**NUFIP2, FMR1-interacting protein NUFIP2, Homo sapiens [Q7Z417] (entries 1 to 288 of 865)**

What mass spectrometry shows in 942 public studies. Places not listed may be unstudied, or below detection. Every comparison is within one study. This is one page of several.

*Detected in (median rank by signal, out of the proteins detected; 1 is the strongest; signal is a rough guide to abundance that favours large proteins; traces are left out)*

- cultured breast cell line; #300 of 6900 (1 study)
- SNU-C5 cells (Homo sapiens with Escherichia coli); #500 of 9100 (1 study)
- SNU-C5 cells; #510 of 8000 (1 study)
- Hep3B2.1-7 cells; #570 of 6600 (1 study)
- alveolar type 2 epithelial cells; #360 of 2600 (1 study)
- mammary xenograft tumor (Homo sapiens with Mus musculus); #680 of 8100 (1 study)
- LM2 cells; #680 of 7400 (1 study)
- chorionic villus; #210 of 680 (1 study)
- BeWo b30 cells; #540 of 4000 (1 study)
- K029A cells; #690 of 6600 (1 study)
- 293T cells (Homo sapiens with Severe acute respiratory syndrome coronavirus 2); #780 of 7600 (1 study)
- A549 cells (Homo sapiens with Simian adenovirus Y25 with Severe acute respiratory syndrome coronavirus 2); #740 of 6400 (1 study)
- NALM-6 cells; #850 of 8100 (1 study)
- Patu-T cells; #510 of 2800 (1 study)
- fibroblasts (Homo sapiens with Human betaherpesvirus 5); #810 of 6900 (1 study)
- ovarian clear cell carcinoma cells; #770 of 6100 (1 study)
- KM12L4a cells; #790 of 5600 (1 study)
- Huh7 cells (Homo sapiens with MERS coronavirus); #890 of 6900 (1 study)
- GP2d cells; #860 of 6200 (1 study)
- HLE-B3 cells; #750 of 4600 (1 study)
- luminal progenitor cells; #850 of 5800 (1 study)
- SW1990 cells; #950 of 7000 (1 study)
- MEL202 R625G-DEG cells; #1000 of 7900 (1 study)
- HFFF-TERT fibroblasts (Homo sapiens with Human betaherpesvirus 5); #950 of 7000 (2 studies, 780 to 1100)
- D283 Med cells; #1100 of 9600 (1 study)
- JJN-3 cells; #1100 of 8400 (1 study)
- 1BR3-hTERT cells; #1000 of 7400 (1 study)
- pericytes (Homo sapiens with Severe acute respiratory syndrome coronavirus 2); #960 of 6500 (1 study)
- giant cell tumor of bone cells; #1000 of 7000 (1 study)
- T2 cells; #840 of 4700 (1 study)
- fibroblasts (Homo sapiens with human cytomegalovirus); #1000 of 6600 (1 study)
- MCF7 and T47D cells; #1100 of 7400 (1 study)
- Flp-In T-REx 293 cells; #1100 of 8300 (1 study)
- SKOV3-IP1 cells; #990 of 6300 (1 study)
- SCC13 cells; #830 of 4400 (1 study)
- MUTZ-3 cells; #820 of 4200 (1 study)
- Huh7 cells (Homo sapiens with SARS coronavirus); #1000 of 6500 (1 study)
- LNCaP AI cells; #1000 of 6700 (1 study)
- TIG-3 cells; #1000 of 6700 (1 study)
- 1321N1 cells; #1300 of 11000 (1 study)
- pericytes (Homo sapiens with Human immunodeficiency virus 1 with Severe acute respiratory syndrome coronavirus 2); #1000 of 6500 (1 study)
- OCI-Ly1 cells; #1200 of 7900 (1 study)
- soleus muscle; #1000 of 5800 (1 study)
- NCI-H929 cells; #1200 of 8500 (1 study)
- HFFF2 cells (Homo sapiens with Human betaherpesvirus 5); #1100 of 6800 (1 study)
- mesangial cells; #1200 of 6800 (1 study)
- MRC-5 cells (Homo sapiens with Simian adenovirus Y25 with Severe acute respiratory syndrome coronavirus 2); #1100 of 5900 (1 study)
- lymphoma cell lines; #1300 of 9100 (1 study)
- LS180 cells; #1500 of 11000 (1 study)
- SUIT-2.028 cells; #600 of 1700 (1 study)
- embryoid bodies; #1200 of 7200 (1 study)
- SK-BR-3 cells; #1100 of 5600 (3 studies, 1000 to 1600)
- retinal pigment epithelium; #1200 of 7100 (1 study)
- GSC456 glioblastoma stem cells; #1200 of 7000 (1 study)
- iPSC-derived retinal pigment epithelium; #1200 of 7600 (1 study)
- SNU-423 cells; #1200 of 6600 (1 study)
- SU.86.86 cells; #1300 of 7900 (1 study)
- mesenchymal stem cells; #1200 of 6900 (2 studies, 1100 to 1300)
- SUM159PT cells; #1100 of 5600 (5 studies, 590 to 1500)
- LS1034 cells; #1300 of 7900 (1 study)
- Huh7 cells (Homo sapiens with Severe acute respiratory syndrome coronavirus 2); #1100 of 5900 (2 studies, 660 to 1600)
- naive pluripotent stem cells; #980 of 4300 (1 study)
- bone marrow mesenchymal stem cells; #1300 of 7100 (1 study)
- cancer cell lines; #1300 of 6900 (2 studies, 1100 to 1400)
- KM12 cells; #1100 of 5500 (2 studies, 580 to 1700)
- hTERT RPE-1 cells; #1300 of 7100 (3 studies, 1000 to 1800)
- SNU-387 cells; #1200 of 6300 (2 studies, 570 to 1900)
- MOLT-4 cells; #1200 of 5600 (2 studies, 990 to 1400)
- embryonic stem cells; #1300 of 7100 (6 studies, 880 to 1600)
- SK-MEL-28 cells; #1700 of 11000 (1 study)
- U1 cells (Homo sapiens with Human immunodeficiency virus 1); #1300 of 6400 (1 study)
- HaCaT cells (Homo sapiens with Human alphaherpesvirus 1); #1200 of 5800 (1 study)
- urothelial cells (Homo sapiens with BK polyomavirus); #1400 of 7500 (1 study)
- foreskin fibroblasts; #1400 of 7200 (1 study)
- KBM-7 cells; #1400 of 7500 (1 study)
- T24 cells; #1200 of 5700 (3 studies, 500 to 2400)
- VL-17A cells; #1300 of 6100 (1 study)
- Huh7 cells; #1400 of 7200 (11 studies, middle half 1100 to 1700)
- A549-ACE2 cells (Homo sapiens with Severe acute respiratory syndrome-related coronavirus); #1200 of 5700 (1 study)
- cholangiocytes; #1400 of 7500 (1 study)
- NCI-H1568 cells; #1400 of 7200 (1 study)
- RKO cells; #1200 of 5600 (8 studies, middle half 1100 to 1400)
- 2-cell embryo; #1300 of 6100 (1 study)
- tumor; #1300 of 6200 (1 study)
- low-grade serous ovarian carcinoma cell lines; #1300 of 5500 (1 study)
- HL-60 cells; #1300 of 5500 (4 studies, 720 to 2600)
- SCaBER cells; #1300 of 5400 (1 study)
- osteosarcoma cells; #1400 of 7100 (1 study)
- blastocyst; #1300 of 5800 (1 study)
- A549-ACE2 cells (Homo sapiens with Severe acute respiratory syndrome coronavirus 2); #1300 of 5700 (3 studies, 1200 to 1800)
- HCT-15 cells; #1300 of 5900 (2 studies, 820 to 1800)
- urothelial cells; #1500 of 7500 (1 study)
- gastric cancer cell lines; #1500 of 7500 (1 study)
- Caco-2 cells (Homo sapiens with Severe acute respiratory syndrome coronavirus 2); #1200 of 5100 (4 studies, 1100 to 1300)
- tumor pericytes; #1300 of 5600 (1 study)
- A-498 cells; #1300 of 5300 (2 studies, 1200 to 1300)
- renal proximal tubular epithelial cells (Homo sapiens with BK polyomavirus); #1500 of 7500 (1 study)
- kidney tubular epithelial cells; #1700 of 9200 (1 study)
- A1847 cells; #1200 of 4400 (1 study)
- A431 cells; #1600 of 8000 (2 studies, 980 to 2200)
- U-87 MG cells; #1600 of 7400 (3 studies, 1100 to 1900)
- pericytes; #1500 of 6500 (1 study)
- SCC61 cells; #1100 of 3300 (1 study)
- T-REx-293 cells; #1600 of 7100 (2 studies, 940 to 2200)
- fibroblasts (Homo sapiens with Murine respirovirus); #1600 of 7300 (1 study)
- KMS-34 cells; #1300 of 4700 (1 study)
- renal proximal tubular epithelial cells; #1600 of 7500 (1 study)
- breast cell lines; #910 of 2300 (1 study)
- T-ALL cells; #1600 of 7500 (1 study)
- THP-1 macrophages (Homo sapiens with Vaccinia virus); #1600 of 7200 (1 study)
- MO3.13 cells; #930 of 2400 (2 studies, 430 to 1400)
- urothelial tumoroids; #1200 of 3800 (1 study)
- HCT116 cells; #1400 of 5700 (29 studies, middle half 1200 to 1700)
- DU145 cells; #1500 of 6200 (2 studies, 1200 to 1900)
- HFFF-TERT fibroblasts (Homo sapiens with Vaccinia virus); #1600 of 6900 (2 studies, 1200 to 2000)
- fibroblasts; #1600 of 7000 (4 studies, 1300 to 2500)
- germinal vesicle oocytes; #1500 of 6000 (1 study)
- KYSE-270 cells; #1700 of 8300 (1 study)
- induced pluripotent stem cells; #1600 of 7200 (19 studies, middle half 1300 to 2200)
- A549-ACE2 cells; #1500 of 5700 (3 studies, 1300 to 1800)
- Panc 10.05 cells; #1400 of 5500 (1 study)
- A549 cells (Homo sapiens with Influenza A virus); #1600 of 7100 (4 studies, 1200 to 2300)
- A549-hACE2 cells (Homo sapiens with Severe acute respiratory syndrome coronavirus 2); #1600 of 6700 (1 study)
- Ishikawa cells; #1400 of 5400 (2 studies, 930 to 1900)
- SIG-M5 cells; #1500 of 5800 (1 study)
- SW480 cells; #1600 of 6700 (8 studies, middle half 1400 to 2000)
- A549 cells; #1600 of 6300 (28 studies, middle half 1100 to 2000)
- monocytes; #1200 of 3400 (2 studies, 790 to 1500)
- MD55A3 cells; #1700 of 7700 (1 study)
- 143B cells; #1300 of 4500 (1 study)
- SW480 and SW620 cells; #1200 of 3700 (1 study)
- SeAx cells; #1200 of 3500 (1 study)
- HCCLM3 cells; #1500 of 5800 (1 study)
- prostate cancer cells; #1800 of 8400 (2 studies, 1600 to 2100)
- BT12 cells; #980 of 2400 (1 study)
- OVCAR-3 cells; #1700 of 7300 (3 studies, 920 to 2800)
- HPAC cells; #1600 of 6100 (1 study)
- HGEK-16 gingival keratinocytes (Homo sapiens with Aggregatibacter aphrophilus); #1200 of 3300 (1 study)
- K562 cells; #1600 of 6000 (22 studies, middle half 1000 to 2500)
- osteoblasts; #1700 of 7100 (1 study)
- BJ-5ta cells; #1600 of 6400 (1 study)
- 293T cells; #1500 of 5400 (2 studies, 810 to 2200)
- iPSC-derived neuronal cells; #1800 of 7600 (1 study)
- HGEK-16 gingival keratinocytes; #1100 of 3100 (1 study)
- THP-1 macrophages; #1500 of 5500 (7 studies, 770 to 3000)
- CD34+ hematopoietic stem/progenitor cells; #1700 of 7000 (1 study)
- Flp-In 293 cells; #1800 of 7700 (1 study)
- A549 cells (Homo sapiens with Severe acute respiratory syndrome coronavirus 2); #1300 of 4100 (4 studies, 960 to 1700)
- Caco-2 cells; #1500 of 5200 (5 studies, 1100 to 2900)
- NB1 cells; #1900 of 8300 (2 studies, 1200 to 2600)
- A549-hACE2 cells; #1700 of 6700 (1 study)
- HFFF-TERT fibroblasts; #1700 of 6900 (2 studies, 1400 to 2000)
- Ramos cells; #1600 of 5500 (4 studies, 1100 to 2100)
- H9 embryonic stem cells; #1400 of 4600 (1 study)
- iPSC-derived neural cells; #1900 of 8300 (1 study)
- A549 cells (Homo sapiens with Human adenovirus C serotype 5); #1600 of 5600 (1 study)
- hematopoietic stem cells; #1200 of 3500 (1 study)
- ACHN cells; #1200 of 3400 (1 study)
- Calu-3 cells (Homo sapiens with Severe acute respiratory syndrome coronavirus 2); #1800 of 7400 (3 studies, 1400 to 2500)
- iPSC-derived dopaminergic neurons; #2000 of 8800 (1 study)
- SET-2 cells; #1600 of 5900 (1 study)
- MM6 cells; #1600 of 5900 (1 study)
- iPSC-derived astrocytes (Homo sapiens with JC polyomavirus); #1900 of 7600 (1 study)
- mature monocyte-derived dendritic cells (Homo sapiens with human herpesvirus 1); #1300 of 3800 (1 study)
- A375 cells; #1700 of 6000 (13 studies, middle half 1100 to 2200)
- bronchial epithelial cells (Homo sapiens with Severe acute respiratory syndrome coronavirus 2); #1600 of 5400 (1 study)
- MFM223 and MDA-MB-231 cells; #1800 of 6900 (1 study)
- pancreatic cancer cell lines; #1300 of 3500 (1 study)
- LP-1 cells; #1900 of 8100 (1 study)
- Calu-3 cells; #1900 of 7400 (2 studies, 1200 to 2500)
- urothelial tumor cells; #1300 of 3700 (1 study)
- Caki-2 cells; #1200 of 3300 (1 study)
- MV4-11 cells; #1700 of 6300 (6 studies, 1200 to 2500)
- EGI-1 cells; #1700 of 5800 (1 study)
- HK-2 cells; #1500 of 4600 (2 studies, 1000 to 1900)
- WM239A cells; #1900 of 7200 (1 study)
- H441 cells; #1900 of 7600 (3 studies, 1600 to 2200)
- HGEK-16 gingival keratinocytes (Homo sapiens with Aggregatibacter actinomycetemcomitans); #1300 of 3300 (1 study)
- NIH:OVCAR-3 cells; #1500 of 4900 (1 study)
- iPSC-derived myoblasts; #1700 of 5700 (1 study)
- HAP1 cells; #1900 of 7100 (11 studies, middle half 1500 to 2100)
- bronchial epithelial cells (Homo sapiens with Severe acute respiratory syndrome-related coronavirus); #1600 of 5400 (1 study)
- mature monocyte-derived dendritic cells; #1400 of 3800 (1 study)
- PL-21 cells; #1700 of 5700 (1 study)
- WM-266-4 cells; #1100 of 2500 (1 study)
- MDA-MB-231-LM2 cells; #1700 of 5600 (1 study)
- OCI-AML5 cells; #1700 of 5900 (1 study)
- Ewing sarcoma cells; #1900 of 7300 (1 study)
- pluripotent stem cells; #1700 of 5600 (1 study)
- HUVEC-CS cells; #1700 of 5900 (1 study)
- QBI-293 cells; #1900 of 7000 (1 study)
- SKM-1 cells; #1800 of 6000 (1 study)
- Panc-1 cells; #1800 of 6200 (6 studies, 1100 to 2100)
- MelJuSo cells; #1600 of 5000 (2 studies)
- PLB-985 cells; #1800 of 5900 (1 study)
- SK-OV-3 cells; #1500 of 4400 (4 studies, 370 to 2600)
- U937 cells; #1700 of 5400 (6 studies, 930 to 2700)
- UT-7 cells; #1800 of 5900 (1 study)
- SQ20B cells; #1300 of 3200 (1 study)
- HEL92.1.7 cells; #1800 of 5800 (1 study)
- Mono-Mac-6 cells; #1800 of 6000 (1 study)
- EA.hy926 cells; #2100 of 7900 (2 studies, 1500 to 2600)
- COR-L24 cells; #2100 of 8500 (1 study)
- SW48 cells; #1400 of 3400 (1 study)
- trophectoderm stem cells; #1300 of 3000 (1 study)
- A431/CCKBR cells; #1400 of 3500 (1 study)
- RC-K8 cells; #2100 of 7800 (1 study)
- valve interstitial cells; #2000 of 7600 (1 study)
- OMM2.5 cells; #1400 of 3400 (1 study)
- MNT-1 cells; #1800 of 5800 (2 studies, 1500 to 2100)
- MDA-MB-468 cells; #1900 of 6200 (4 studies, 1700 to 2000)
- RD cells; #2100 of 7700 (2 studies, 2000 to 2200)
- coronary artery endothelial cells; #1600 of 4800 (2 studies, 620 to 2600)
- RT-112 cells; #1200 of 2600 (2 studies, 720 to 1700)
- monocyte-derived mature dendritic cells (Homo sapiens with Human alphaherpesvirus 1); #1500 of 3900 (1 study)
- Caki-1 cells; #1400 of 3400 (1 study)
- MDA-MB-231 cells; #1600 of 4300 (38 studies, middle half 1100 to 2000)
- JHOC-5 cells; #2000 of 6900 (2 studies, 1600 to 2300)
- DLD-1 cells; #1500 of 3800 (9 studies, middle half 1200 to 1700)
- MCF10A cells; #1800 of 6000 (8 studies, middle half 1500 to 2000)
- monocyte-derived mature dendritic cells; #1500 of 3900 (1 study)
- LNCaP cells; #1800 of 6000 (7 studies, 1300 to 3700)
- TT cells; #2200 of 8100 (1 study)
- RERF-LC-KJ cells; #1400 of 3300 (1 study)
- UM-UC-3 cells; #1500 of 4100 (2 studies, 1500 to 1600)
- cervical squamous cell carcinoma cells; #1900 of 6300 (1 study)
- trophectoderm-like cells; #2200 of 8600 (1 study)
- trophoblast stem cells; #1700 of 5200 (2 studies, 1100 to 2400)
- glioma stem cells; #2200 of 8500 (2 studies, 1400 to 3100)
- HEK293 cells; #1900 of 6000 (46 studies, middle half 1500 to 2100)
- mature monocyte-derived dendritic cells (Homo sapiens with human herpesvirus 2); #1500 of 3800 (1 study)
- NCI-H23 cells; #1800 of 5400 (2 studies, 1500 to 2000)
- astrocytes (Homo sapiens with Severe acute respiratory syndrome coronavirus 2); #1800 of 5600 (1 study)
- HaCaT cells; #1700 of 4900 (6 studies, 1000 to 2800)
- Jurkat cells; #1800 of 5600 (19 studies, middle half 1400 to 2300)
- monocyte-derived mature dendritic cells (Homo sapiens with Human alphaherpesvirus 2); #1500 of 3900 (1 study)
- BT-549 cells; #2000 of 7000 (3 studies, 1400 to 2500)
- U251 cells; #1800 of 5400 (3 studies, 1700 to 2200)
- keratinocytes; #1600 of 4200 (3 studies, 1300 to 2200)
- VCaP cells; #2000 of 6300 (2 studies, 1500 to 2400)
- SEM cells; #2200 of 8100 (1 study)
- 22Rv1 cells; #1800 of 5100 (7 studies, 980 to 4000)
- SD-1 cells; #1900 of 5700 (1 study)
- OCI-AML2 cells; #1800 of 5200 (2 studies, 1700 to 1900)
- breast; #1900 of 5900 (1 study)
- Mast97 cells; #2300 of 8700 (1 study)
- cancer-associated fibroblasts; #2000 of 6700 (2 studies, 1300 to 2800)
- colon cancer cells; #1900 of 6100 (1 study)
- OVCAR-8 cells; #2000 of 6300 (2 studies, 1100 to 2800)
- HBEC3-KT cells; #1700 of 4600 (1 study)
- LS174T cells; #1700 of 4700 (2 studies, 1000 to 2400)
- SW620 cells; #2100 of 6700 (4 studies, 1200 to 3100)
- THP-1 cells; #1800 of 4800 (17 studies, middle half 1600 to 1800)
- HT-29 cells; #2100 of 7100 (6 studies, 950 to 2900)
- Hs 578T cells; #1900 of 5600 (2 studies, 1200 to 2600)
- Merkel cell carcinoma xenograft tumor (Homo sapiens with Mus musculus); #2600 of 11000 (1 study)
- AML cells; #2000 of 6000 (3 studies, 1800 to 3700)
- H226 cells; #1400 of 3100 (1 study)
- H1944 cells; #1300 of 2700 (1 study)
- HEK293T cells; #1900 of 5500 (42 studies, middle half 1500 to 2300)
- MAST109 cells; #2400 of 8700 (1 study)
- astrocytes; #1900 of 5600 (1 study)
- OCI cells; #1400 of 2900 (1 study)
- MRC-5 cells; #1800 of 4700 (2 studies, 1400 to 2100)
- EBC-1 cells; #1800 of 5000 (2 studies, 890 to 2800)
- CHLA-266 cells; #1400 of 2700 (1 study)
- A2780 cells; #2000 of 6100 (4 studies, 970 to 2300)
- DAOY cells; #2000 of 5900 (2 studies, 1300 to 2700)
- RS4;11 cells; #2000 of 5800 (1 study)
- 451Lu cells; #1600 of 4000 (1 study)
- lung microvascular endothelial cells; #1800 of 4600 (1 study)
- HT-1080 cells; #1900 of 5000 (5 studies, 1500 to 3100)
- OCI-AML3 cells; #1700 of 4300 (3 studies, 1100 to 1800)
- BT-20 cells; #2000 of 6000 (2 studies, 1600 to 2500)
- MIA PaCa-2 cells; #2000 of 5600 (10 studies, middle half 1300 to 2600)
- neural progenitor cells; #2200 of 7300 (3 studies, 1600 to 2500)
- LN-229 cells; #1400 of 2900 (1 study)
- HGEK-16 gingival keratinocytes (Homo sapiens with Aggregatibacter aphrophilus with Aggregatibacter actinomycetemcomitans); #1500 of 3300 (1 study)
- MOLT-16 cells; #1500 of 3400 (1 study)
- DKFZ-BT66 cells; #2000 of 5700 (1 study)
- KM12C cells; #2200 of 6800 (1 study)
- HEK293T cells (Homo sapiens with Severe acute respiratory syndrome coronavirus 2); #1900 of 5200 (1 study)
- HK-2 cells (Homo sapiens with Severe acute respiratory syndrome coronavirus 2); #1800 of 4300 (1 study)
- RPTEC/TERT1 cells; #1500 of 3300 (2 studies, 1400 to 1700)
- HFFF2 cells; #2200 of 6700 (1 study)
- MOLM-13 cells; #2000 of 5800 (3 studies, 1500 to 2700)
- CCRF-CEM cells; #1600 of 3600 (1 study)
- EOL-1 cells; #2100 of 5900 (1 study)